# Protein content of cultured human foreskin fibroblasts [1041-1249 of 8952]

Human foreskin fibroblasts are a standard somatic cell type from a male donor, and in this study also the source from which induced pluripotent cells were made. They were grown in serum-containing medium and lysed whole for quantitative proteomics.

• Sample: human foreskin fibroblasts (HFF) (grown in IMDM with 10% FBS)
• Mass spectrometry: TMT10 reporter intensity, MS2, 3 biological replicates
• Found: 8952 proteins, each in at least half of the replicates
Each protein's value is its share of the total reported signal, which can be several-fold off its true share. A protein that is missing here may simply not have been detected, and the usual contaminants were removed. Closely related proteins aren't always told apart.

| rank | gene | protein | share (%) |
| --- | --- | --- | --- |
| 1041 | POR | NADPH--cytochrome P450 reductase | 0.023 |
| 1042 | MTOR | Serine/threonine-protein kinase mTOR | 0.023 |
| 1043 | ARPC4 | Actin-related protein 2/3 complex subunit 4 | 0.023 |
| 1044 | TES | Testin | 0.023 |
| 1045 | AFDN | Afadin | 0.023 |
| 1046 | EIF3E | Eukaryotic translation initiation factor 3 subunit E | 0.023 |
| 1047 | VASP | Vasodilator-stimulated phosphoprotein | 0.023 |
| 1048 | PPP5C | Serine/threonine-protein phosphatase 5 | 0.023 |
| 1049 | TBCD | Tubulin-specific chaperone D | 0.023 |
| 1050 | SKIC2 | Superkiller complex protein 2 | 0.023 |
| 1051 | FABP5 | Fatty acid-binding protein 5 | 0.023 |
| 1052 | RALY | RNA-binding protein Raly | 0.023 |
| 1053 | HSPA2 | Heat shock-related 70 kDa protein 2 | 0.022 |
| 1054 | PHIP | PH-interacting protein | 0.022 |
| 1055 | G3BP2 | Ras GTPase-activating protein-binding protein 2 | 0.022 |
| 1056 | TGM2 | Protein-glutamine gamma-glutamyltransferase 2 | 0.022 |
| 1057 | KIF1A | Kinesin-like protein KIF1A | 0.022 |
| 1058 | CAB39 | Calcium-binding protein 39 | 0.022 |
| 1059 | FAM114A1 | Protein NOXP20 | 0.022 |
| 1060 | RPS21 | Small ribosomal subunit protein eS21 | 0.022 |
| 1061 | ZW10 | Centromere/kinetochore protein zw10 homolog | 0.022 |
| 1062 | CUL5 | Cullin-5 | 0.022 |
| 1063 | PSIP1 | PC4 and SFRS1-interacting protein | 0.022 |
| 1064 | PRKAR2A | cAMP-dependent protein kinase type II-alpha regulatory subunit | 0.022 |
| 1065 | SPART | Spartin | 0.022 |
| 1066 | CAVIN3 | Caveolae-associated protein 3 | 0.022 |
| 1067 | SCARB2 | Lysosome membrane protein 2 | 0.022 |
| 1068 | PRPF40A | Pre-mRNA-processing factor 40 homolog A | 0.022 |
| 1069 | CPSF1 | Cleavage and polyadenylation specificity factor subunit 1 | 0.022 |
| 1070 | GAPVD1 | GTPase-activating protein and VPS9 domain-containing protein 1 | 0.022 |
| 1071 | TMEM214 | Transmembrane protein 214 | 0.022 |
| 1072 | CAT | Catalase | 0.022 |
| 1073 | PPM1G | Protein phosphatase 1G | 0.022 |
| 1074 | ASAP1 | Arf-GAP with SH3 domain, ANK repeat and PH domain-containing protein 1 | 0.022 |
| 1075 | RIOK1 | Serine/threonine-protein kinase RIO1 | 0.022 |
| 1076 | SLC25A6 | ADP/ATP translocase 3 | 0.022 |
| 1077 | ACBD3 | Golgi resident protein GCP60 | 0.022 |
| 1078 | TCERG1 | Transcription elongation regulator 1 | 0.022 |
| 1079 | BTF3 | Transcription factor BTF3 | 0.022 |
| 1080 | LRRC47 | Leucine-rich repeat-containing protein 47 | 0.022 |
| 1081 | SH3PXD2B | SH3 and PX domain-containing protein 2B | 0.022 |
| 1082 | PRKACA | cAMP-dependent protein kinase catalytic subunit alpha | 0.022 |
| 1083 | TUBA1C | Tubulin alpha-1C chain | 0.022 |
| 1084 | U2AF1 | Splicing factor U2AF 35 kDa subunit | 0.022 |
| 1085 | NEK7 | Serine/threonine-protein kinase Nek7 | 0.022 |
| 1086 | AFG2A | ATPase family gene 2 protein homolog A | 0.022 |
| 1087 | RAB6A | Ras-related protein Rab-6A | 0.022 |
| 1088 | GPX1 | Glutathione peroxidase 1 | 0.022 |
| 1089 | RPL35A | Large ribosomal subunit protein eL33 | 0.022 |
| 1090 | ATXN2 | Ataxin 2 | 0.022 |
| 1091 | SEC63 | Translocation protein SEC63 homolog | 0.022 |
| 1092 | ERLIN2 | Erlin-2 | 0.022 |
| 1093 | FNDC3B | Fibronectin type III domain-containing protein 3B | 0.022 |
| 1094 | CDC5L | Cell division cycle 5-like protein | 0.022 |
| 1095 | PSMA3 | Proteasome subunit alpha type-3 | 0.022 |
| 1096 | RPL19 | Large ribosomal subunit protein eL19 | 0.022 |
| 1097 | CKB | Creatine kinase B-type | 0.022 |
| 1098 | DNAJC7 | DnaJ homolog subfamily C member 7 | 0.022 |
| 1099 | TMOD3 | Tropomodulin-3 | 0.022 |
| 1100 | BASP1 | Brain acid soluble protein 1 | 0.022 |
| 1101 | ZC3HAV1 | Zinc finger CCCH-type antiviral protein 1 | 0.022 |
| 1102 | ACO1 | Cytoplasmic aconitate hydratase | 0.022 |
| 1103 | SDHB | Succinate dehydrogenase [ubiquinone] iron-sulfur subunit, mitochondrial | 0.022 |
| 1104 | PRRC2A | Protein PRRC2A | 0.022 |
| 1105 | MBNL1 | Muscleblind-like protein 1 | 0.022 |
| 1106 | AHCTF1 | Protein ELYS | 0.022 |
| 1107 | RPA1 | Replication protein A 70 kDa DNA-binding subunit | 0.022 |
| 1108 | ETFA | Electron transfer flavoprotein subunit alpha, mitochondrial | 0.022 |
| 1109 | MAP2K1 | Dual specificity mitogen-activated protein kinase kinase 1 | 0.022 |
| 1110 | MAGED2 | Melanoma-associated antigen D2 | 0.022 |
| 1111 | MOV10 | Helicase MOV-10 | 0.022 |
| 1112 | PDLIM1 | PDZ and LIM domain protein 1 | 0.022 |
| 1113 | GTPBP4 | GTP-binding protein 4 | 0.022 |
| 1114 | KIFBP | KIF-binding protein | 0.022 |
| 1115 | ARAP1 | Arf-GAP with Rho-GAP domain, ANK repeat and PH domain-containing protein 1 | 0.022 |
| 1116 | CDC73 | Parafibromin | 0.022 |
| 1117 | UBASH3B | Ubiquitin-associated and SH3 domain-containing protein B | 0.022 |
| 1118 | UTP14A | U3 small nucleolar RNA-associated protein 14 homolog A | 0.022 |
| 1119 | DPYSL5 | Dihydropyrimidinase-related protein 5 | 0.021 |
| 1120 | SERPINB8 | Serpin B8 | 0.021 |
| 1121 | FKBP15 | FK506-binding protein 15 | 0.021 |
| 1122 | SPARC | SPARC | 0.021 |
| 1123 | CPSF6 | Cleavage and polyadenylation specificity factor subunit 6 | 0.021 |
| 1124 | LRRFIP2 | Leucine-rich repeat flightless-interacting protein 2 | 0.021 |
| 1125 | ITGA5 | Integrin alpha-5 | 0.021 |
| 1126 | AP1M1 | AP-1 complex subunit mu-1 | 0.021 |
| 1127 | UMPS | Uridine 5'-monophosphate synthase | 0.021 |
| 1128 | PRPF19 | Pre-mRNA-processing factor 19 | 0.021 |
| 1129 | PSMD9 | 26S proteasome non-ATPase regulatory subunit 9 | 0.021 |
| 1130 | ELP1 | Elongator complex protein 1 | 0.021 |
| 1131 | PDS5B | Sister chromatid cohesion protein PDS5 homolog B | 0.021 |
| 1132 | TMF1 | TATA element modulatory factor | 0.021 |
| 1133 | DDX50 | ATP-dependent RNA helicase DDX50 | 0.021 |
| 1134 | HTT | Huntingtin | 0.021 |
| 1135 | RPL14 | Large ribosomal subunit protein eL14 | 0.021 |
| 1136 | CHCHD3 | MICOS complex subunit MIC19 | 0.021 |
| 1137 | TRIM25 | E3 ubiquitin/ISG15 ligase TRIM25 | 0.021 |
| 1138 | OGA | Protein O-GlcNAcase | 0.021 |
| 1139 | MRE11 | Double-strand break repair protein MRE11 | 0.021 |
| 1140 | SLC25A11 | Mitochondrial 2-oxoglutarate/malate carrier protein | 0.021 |
| 1141 | ELMO2 | Engulfment and cell motility protein 2 | 0.021 |
| 1142 | PPID | Peptidyl-prolyl cis-trans isomerase D | 0.021 |
| 1143 | DDX6 | Probable ATP-dependent RNA helicase DDX6 | 0.021 |
| 1144 | GLS | Glutaminase kidney isoform, mitochondrial | 0.021 |
| 1145 | YKT6 | Synaptobrevin homolog YKT6 | 0.021 |
| 1146 | KNTC1 | Kinetochore-associated protein 1 | 0.021 |
| 1147 | KIF15 | Kinesin-like protein KIF15 | 0.021 |
| 1148 | UQCRC1 | Cytochrome b-c1 complex subunit 1, mitochondrial | 0.021 |
| 1149 | CCDC88A | Girdin | 0.021 |
| 1150 | BLMH | Bleomycin hydrolase | 0.021 |
| 1151 | UPF2 | Regulator of nonsense transcripts 2 | 0.021 |
| 1152 | CROCC | Rootletin | 0.021 |
| 1153 | FARSA | Phenylalanine--tRNA ligase alpha subunit | 0.021 |
| 1154 | PRRC2B | Protein PRRC2B | 0.021 |
| 1155 | PTGS1 | Prostaglandin G/H synthase 1 | 0.021 |
| 1156 | COPS3 | COP9 signalosome complex subunit 3 | 0.021 |
| 1157 | MTAP | S-methyl-5'-thioadenosine phosphorylase | 0.021 |
| 1158 | PEDS1-UBE2V1 | HCG2044781 | 0.021 |
| 1159 | CLTA | Clathrin light chain A | 0.021 |
| 1160 | ERO1A | ERO1-like protein alpha | 0.021 |
| 1161 | AK2 | Adenylate kinase 2, mitochondrial | 0.021 |
| 1162 | SNX5 | Sorting nexin-5 | 0.021 |
| 1163 | THOC2 | THO complex subunit 2 | 0.021 |
| 1164 | PLOD2 | Procollagen-lysine,2-oxoglutarate 5-dioxygenase 2 | 0.021 |
| 1165 | XPNPEP1 | Xaa-Pro aminopeptidase 1 | 0.021 |
| 1166 | MAP2K4 | Dual specificity mitogen-activated protein kinase kinase 4 | 0.021 |
| 1167 | ERGIC1 | Endoplasmic reticulum-Golgi intermediate compartment protein 1 | 0.021 |
| 1168 | PRPF4 | U4/U6 small nuclear ribonucleoprotein Prp4 | 0.021 |
| 1169 | PEBP1 | Phosphatidylethanolamine-binding protein 1 | 0.021 |
| 1170 | CRTAP | Cartilage-associated protein | 0.021 |
| 1171 | ANKRD17 | Ankyrin repeat domain-containing protein 17 | 0.021 |
| 1172 | ATP6V1E1 | V-type proton ATPase subunit E 1 | 0.021 |
| 1173 | SPTLC2 | Serine palmitoyltransferase 2 | 0.021 |
| 1174 | USP24 | Ubiquitin carboxyl-terminal hydrolase 24 | 0.021 |
| 1175 | SCRN1 | Secernin-1 | 0.021 |
| 1176 | PITPNA | Phosphatidylinositol transfer protein alpha isoform | 0.021 |
| 1177 | PNN | Pinin | 0.021 |
| 1178 | ZC3H7B | Zinc finger CCCH domain-containing protein 7B | 0.021 |
| 1179 | NUP133 | Nuclear pore complex protein Nup133 | 0.021 |
| 1180 | OSBPL3 | Oxysterol-binding protein-related protein 3 | 0.021 |
| 1181 | MAP7D3 | MAP7 domain-containing protein 3 | 0.021 |
| 1182 | USP47 | Ubiquitin carboxyl-terminal hydrolase 47 | 0.021 |
| 1183 | DECR1 | 2,4-dienoyl-CoA reductase [(3E)-enoyl-CoA-producing], mitochondrial | 0.021 |
| 1184 | U2AF2 | Splicing factor U2AF 65 kDa subunit | 0.021 |
| 1185 | GOT1 | Aspartate aminotransferase, cytoplasmic | 0.021 |
| 1186 | CPT2 | Carnitine O-palmitoyltransferase 2, mitochondrial | 0.021 |
| 1187 | ERP29 | Endoplasmic reticulum resident protein 29 | 0.021 |
| 1188 | MLEC | Malectin | 0.021 |
| 1189 | PTK2 | Focal adhesion kinase 1 | 0.021 |
| 1190 | RPL37A | Large ribosomal subunit protein eL43 | 0.021 |
| 1191 | IQGAP2 | Ras GTPase-activating-like protein IQGAP2 | 0.02 |
| 1192 | RAN | GTP-binding nuclear protein Ran | 0.02 |
| 1193 | NSDHL | Sterol-4-alpha-carboxylate 3-dehydrogenase, decarboxylating | 0.02 |
| 1194 | RAB10 | Ras-related protein Rab-10 | 0.02 |
| 1195 | KIF11 | Kinesin-like protein KIF11 | 0.02 |
| 1196 | CTSA | Lysosomal protective protein | 0.02 |
| 1197 | KIAA1217 | Sickle tail protein homolog | 0.02 |
| 1198 | PPP3CA | Protein phosphatase 3 catalytic subunit alpha | 0.02 |
| 1199 | PSAP | Prosaposin | 0.02 |
| 1200 | DLAT | Dihydrolipoyllysine-residue acetyltransferase component of pyruvate dehydrogenase complex, mitochondrial | 0.02 |
| 1201 | SART3 | Spliceosome associated factor 3, U4/U6 recycling protein | 0.02 |
| 1202 | DDX24 | ATP-dependent RNA helicase DDX24 | 0.02 |
| 1203 | PSME3 | Proteasome activator complex subunit 3 | 0.02 |
| 1204 | DDX54 | ATP-dependent RNA helicase DDX54 | 0.02 |
| 1205 | GNA11 | Guanine nucleotide-binding protein subunit alpha-11 | 0.02 |
| 1206 | DLST | Dihydrolipoyllysine-residue succinyltransferase component of 2-oxoglutarate dehydrogenase complex, mitochondrial | 0.02 |
| 1207 | EIF3F | Eukaryotic translation initiation factor 3 subunit F | 0.02 |
| 1208 | ST13/ST13P4/ST13P5 | Hsc70-interacting protein | 0.02 |
| 1209 | IVD | Isovaleryl-CoA dehydrogenase, mitochondrial | 0.02 |
| 1210 | DYNC1LI2 | Cytoplasmic dynein 1 light intermediate chain 2 | 0.02 |
| 1211 | BICD2 | Protein bicaudal D homolog 2 | 0.02 |
| 1212 | MCM7 | DNA replication licensing factor MCM7 | 0.02 |
| 1213 | VPS26A | Vacuolar protein sorting-associated protein 26A | 0.02 |
| 1214 | SLFN5 | Schlafen family member 5 | 0.02 |
| 1215 | USP10 | Ubiquitin carboxyl-terminal hydrolase 10 | 0.02 |
| 1216 | APEH | Acylamino-acid-releasing enzyme | 0.02 |
| 1217 | EPPK1 | Epiplakin | 0.02 |
| 1218 | CD63 | CD63 antigen | 0.02 |
| 1219 | SMARCA1 | SWI/SNF-related matrix-associated actin-dependent regulator of chromatin subfamily A member 1 | 0.02 |
| 1220 | PRPF3 | U4/U6 small nuclear ribonucleoprotein Prp3 | 0.02 |
| 1221 | TMEM263 | Transmembrane protein 263 | 0.02 |
| 1222 | ILF2 | Interleukin enhancer-binding factor 2 | 0.02 |
| 1223 | MYO1D | Unconventional myosin-Id | 0.02 |
| 1224 | NAP1L1 | Nucleosome assembly protein 1-like 1 | 0.02 |
| 1225 | EPB41L3 | Erythrocyte membrane protein band 4.1 like 3 | 0.02 |
| 1226 | THUMPD1 | THUMP domain-containing protein 1 | 0.02 |
| 1227 | IDH2 | Isocitrate dehydrogenase [NADP], mitochondrial | 0.02 |
| 1228 | RPL36 | Large ribosomal subunit protein eL36 | 0.02 |
| 1229 | NDC80 | Kinetochore protein NDC80 homolog | 0.02 |
| 1230 | LRPAP1 | Alpha-2-macroglobulin receptor-associated protein | 0.02 |
| 1231 | ALDH4A1 | Delta-1-pyrroline-5-carboxylate dehydrogenase, mitochondrial | 0.02 |
| 1232 | CD2AP | CD2-associated protein | 0.02 |
| 1233 | PRDX4 | Peroxiredoxin-4 | 0.02 |
| 1234 | NUDCD1 | NudC domain-containing protein 1 | 0.02 |
| 1235 | H3-3A/H3-5 | Histone H3.3 | 0.02 |
| 1236 | RBM10 | RNA-binding protein 10 | 0.02 |
| 1237 | GLOD4 |  | 0.02 |
| 1238 | HNRNPLL | Heterogeneous nuclear ribonucleoprotein L-like | 0.02 |
| 1239 | RPL13 | Large ribosomal subunit protein eL13 | 0.02 |
| 1240 | SNRNP70 | U1 small nuclear ribonucleoprotein 70 kDa | 0.02 |
| 1241 | WAPL | Wings apart-like protein homolog | 0.02 |
| 1242 | PSMB5 | Proteasome subunit beta type-5 | 0.02 |
| 1243 | EHD3 | EH domain-containing protein 3 | 0.02 |
| 1244 | ADSS2 | Adenylosuccinate synthetase isozyme 2 | 0.02 |
| 1245 | KIF4A | Chromosome-associated kinesin KIF4A | 0.02 |
| 1246 | NAPA | Alpha-soluble NSF attachment protein | 0.02 |
| 1247 | DDOST | Dolichyl-diphosphooligosaccharide--protein glycosyltransferase 48 kDa subunit | 0.02 |
| 1248 | CDC42 | Cell division control protein 42 homolog | 0.02 |
| 1249 | RPL23 | Large ribosomal subunit protein uL14 | 0.02 |